## A0A0K8RCB1 2-phospho-D-glycerate hydro-lyase, Ixodes ricinus

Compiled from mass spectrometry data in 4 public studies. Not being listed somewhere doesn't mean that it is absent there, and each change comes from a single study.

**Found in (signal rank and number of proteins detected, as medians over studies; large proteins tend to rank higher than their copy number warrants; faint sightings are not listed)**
- midgut	no. 62 of 810 (4 studies, 29 to 110)

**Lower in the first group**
- 3 days of feeding vs unfed, in midgut of adult female Ixodes ricinus ticks: 2.2× (n=3)
- 5 days of feeding vs unfed, in midgut of adult female Ixodes ricinus ticks: 4.7× (n=3)
- 4 days after detachment vs unfed, in midgut of adult female Ixodes ricinus ticks: 14× (n=3)
- 6 days after detachment vs unfed, in midgut of adult female Ixodes ricinus ticks: 9× (n=3)
- 11 days after detachment vs unfed, in midgut of adult female Ixodes ricinus ticks: 4.1× (n=3)